## Mus musculus Pcsk7, Proprotein convertase subtilisin/kexin type 7

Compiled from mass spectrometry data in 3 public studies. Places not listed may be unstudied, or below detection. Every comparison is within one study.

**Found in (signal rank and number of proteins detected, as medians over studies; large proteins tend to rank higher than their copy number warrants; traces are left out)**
- intestinal epithelial cells	no. 4500 of 7300 (1 study)

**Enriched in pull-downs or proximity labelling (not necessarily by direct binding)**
- LysoTag lysosome IP vs mock IP, wild-type VPS35 — anti-HA pull-downs from immortalized mouse embryonic fibroblasts — quantified only in WT lysosome IP (n=6)

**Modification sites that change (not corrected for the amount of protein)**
- S489 phosphorylation (Q61139): pilocarpine-induced status epilepticus vs mock treatment, both 4 h after, diazepam given to both — hippocampus of adult male C57BL/6N mice — 1.7× higher (n=4)